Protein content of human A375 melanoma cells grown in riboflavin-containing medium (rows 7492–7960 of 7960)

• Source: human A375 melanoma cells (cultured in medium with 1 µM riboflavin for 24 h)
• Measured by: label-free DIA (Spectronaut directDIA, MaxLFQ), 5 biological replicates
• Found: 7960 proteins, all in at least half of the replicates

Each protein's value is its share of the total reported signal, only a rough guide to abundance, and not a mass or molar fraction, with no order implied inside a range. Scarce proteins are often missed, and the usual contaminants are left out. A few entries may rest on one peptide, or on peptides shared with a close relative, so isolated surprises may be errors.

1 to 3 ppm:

• ABCB1
• ABHD14A
• ABHD4
• ABLIM3
• ABRAXAS1
• ADCY3
• ADCY9
• AGTPBP1
• ANAPC11
• ANKRD16
• ANKRD44
• ANKS6
• AREL1
• ARHGAP27
• ARHGEF28
• ARID3A
• ARSA
• ATAD2B
• ATP8B2
• B3GNT2
• BACH1
• BAG4
• BLOC1S3
• BORCS7
• BPIFB1
• BRF1
• BTBD1
• BTBD9
• C1orf159
• C6orf136
• C6orf47
• C9orf40
• C9orf85
• CACNB3
• CAMKK1
• CARD6
• CBLB
• CC2D2A
• CCDC126
• CCDC138
• CCDC28A
• CCER2
• CCM2
• CCND3
• CD58
• CDC25B
• CDCA4
• CDCA7
• CDIN1
• CDR2
• CENPI
• CEP120
• CEP295
• CEP85L
• CFAP418
• CHFR
• CLCN6
• CLDND1
• CLTCL1
• CNTNAP3
• COL6A2
• COQ10B
• CRACD
• CRYBG3
• CUL9
• DDHD2
• DDX60
• DEDD
• DGKQ
• DIP2C
• DOCK11
• DSTYK
• DUS4L
• DVL1
• DYNC1I1
• E2F3
• E2F5
• E2F7
• E4F1
• ENPP1
• EPG5
• EPHA4
• ETFRF1
• EXTL3
• F11R
• F2R
• FAM168A
• FAM210B
• FAM234B
• FAM76A
• FAM83B
• FANCA
• FANCM
• FASTK
• FBH1
• FBN1
• FBRSL1
• FBXO42
• FEM1C
• FERRY3
• FLI1
• FOXD2
• FOXO3
• GALC
• GALNT6
• GLI2
• GLI3
• GLIPR1
• GNA12
• GRAMD4
• GXYLT2
• HAUS1
• HCK
• HMBOX1
• HMGN3
• HMGN5
• HMSD
• HOOK2
• HOXB9
• HR
• HSD17B8
• HSPG2
• IFIT1
• IFT22
• IFT43
• ING2
• IQCJ-SCHIP1/SCHIP1
• IQGAP2
• IRS1
• ISL1
• ITFG1
• ITM2B
• ITPRIPL2
• JARID2
• JMJD7
• KALRN
• KAZN
• KCTD7
• KDELR2
• KIAA1586
• KIAA1671
• KIF13A
• KLF13
• KPNA5
• LACC1
• LARP6
• LIN28B
• LMO4
• LRRC1
• LRRC42
• LRRC8E
• MAFK
• MAGEB2
• MAGI1
• MAN1A1
• MANEAL
• MAP9
• MAPK7
• MAST2
• MCC
• MCM9
• MDFIC
• MEGF8
• MFAP3
• MFSD6
• MID1IP1
• MIER3
• MMAA
• MOB3C
• MRNIP
• MTMR3
• MTMR4
• MYL9
• MYO10
• NBEAL2
• NCS1
• NEGR1
• NEMP1
• NFKBIL1
• NGFR
• NKX1-2
• NPAT
• NPHP4
• NRIP1
• NRP2
• ODF2L
• OGFOD2
• OTUB2
• PALB2
• PDE4A
• PDZD2
• PER1
• PIGQ
• PITPNM2
• PLAAT3
• PLCG2
• PLEKHG2
• PLXNA2
• PPP1R12B
• PPP1R13B
• PPP1R15B
• PPP1R2
• PPP2R5B
• PPP4R3C
• PPP6R2
• PRICKLE3
• PRKCQ
• PTPRS
• RAB7B
• RAD54L
• RALGAPA2
• RASSF5
• RBL2
• RC3H2
• REXO1
• RGS12
• RHBDD1
• RIN3
• RIPK4
• RIT1
• RNF121
• RNF135
• RNF168
• RNF216
• RNF4
• RNF6
• RP1
• RPUSD4
• RTL6
• RWDD3
• SAMD9L
• SCLT1
• SDC4
• SDHAF1
• SEMA3C
• SENP6
• SETD5
• SH3BP5
• SH3RF3
• SHROOM3
• SIMC1
• SIPA1L1
• SIX1
• SIX5
• SLC12A6
• SLC19A2
• SLC25A21
• SLC25A36
• SLC25A38
• SLC35A1
• SLC35G2
• SLC38A10
• SLC41A3
• SLX4IP
• SMARCD3
• SMPD2
• SNAI1
• SOD3
• SOS2
• SOX11
• SOX13
• SP140L
• SPICE1
• SPRED2
• SPRYD3
• SS18
• SSH2
• ST6GAL1
• ST7
• STK17B
• STN1
• STRADA
• STX2
• SYNC
• SYT1
• SZT2
• TAGLN
• TBC1D12
• TBCK
• TCHP
• TECPR1
• TECPR2
• TET2
• TGFA
• TICAM1
• TIMM10
• TLCD1
• TLK1
• TMCO3
• TMCO6
• TMEM102
• TMEM175
• TMEM51
• TMEM59
• TMEM87B
• TNFAIP3
• TNFAIP8L1
• TNFRSF1A
• TNFRSF21
• TNIK
• TNRC6A
• TPBG
• TRIB3
• TRIM23
• TRIM58
• TRMO
• TRMT44
• TRPC3
• TRPM7
• TSC22D2
• TSPAN31
• TTC7A
• TXNIP
• UBE2E2
• UBE2Q2
• UBE3D
• UBR3
• UBXN2A
• UNC13D
• USP12
• USP25
• VGF
• VHL
• VLDLR
• VPS54
• WASF3
• WDFY3
• WDR25
• WNT5A
• WWOX
• ZBED5
• ZBTB14
• ZBTB48
• ZCCHC7
• ZDHHC12
• ZFAND3
• ZFHX3
• ZFP64
• ZFPM1
• ZFX
• ZFYVE9
• ZMAT1
• ZNF100
• ZNF131
• ZNF146
• ZNF184
• ZNF414
• ZNF428
• ZNF451
• ZNF584
• ZNF618
• ZNF770
• ZNF845
• ZRSR2
• ZSCAN26

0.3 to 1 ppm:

• ABCC3
• ACAP3
• AMER1
• ASTE1
• BRF2
• BSDC1
• C8orf76
• CABLES2
• CAV2
• CBARP
• CCDC110
• CCDC61
• CCDC82
• CEBPG
• CENPX
• CEP57
• CLCN5
• CLK4
• CPEB2
• DEPTOR
• DGCR6/DGCR6L
• EEF2KMT
• ENKD1
• ENPP4
• EPHA7
• FHIP1A
• FHIP2B
• FOXO1
• FOXR2
• FZD8
• GAS2L3
• GPR39
• HFE
• HS6ST2
• IER2
• KATNBL1
• KATNIP
• KIAA1958
• KIF18A
• LEPROT
• LMTK2
• LRRC58
• MAST4
• MCF2L
• MDM4
• MFSD14A
• MSI1
• NBEAL1
• NRBP2
• NUDT18
• NXN
• PAQR4
• PAQR7
• PBX1
• PBX3
• PGBD2
• POLI
• PPP2R3B
• PTGES
• RMND5B
• RNASET2
• SEMA3A
• SH3TC2
• SIRPA
• SLC35D2
• SLC36A4
• SLC39A9
• SLC48A1
• SLIT2
• SMIM11
• SMURF1
• SNRNP25
• SPIRE2
• SSBP3
• STK32B
• SUMO3
• SYNGR3
• TAFAZZIN
• TAS2R40
• TASP1
• TATDN2
• TBC1D14
• THEMIS2
• TIGD5
• TIMP4
• TM4SF1
• TMEM231
• TP53INP2
• TRIM38
• TRNP1
• USP20
• USP27X
• USP30
• USP37
• ZFP3
• ZNF124
• ZNF3
• ZNF367
• ZNF418
• ZNF48
• ZNF557
• ZNF658B/ZNF658
• ZNF761
• ZSCAN5A

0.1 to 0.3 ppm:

• CYP2D7/CYP2D6
• OR9G9/OR5W2/OR9G1
• TP53
• ZBTB17
• ZFP37
• ZKSCAN3
• ZNF430
• ZNF664
• ZNF98/ZNF492

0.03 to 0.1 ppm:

• GLYATL1B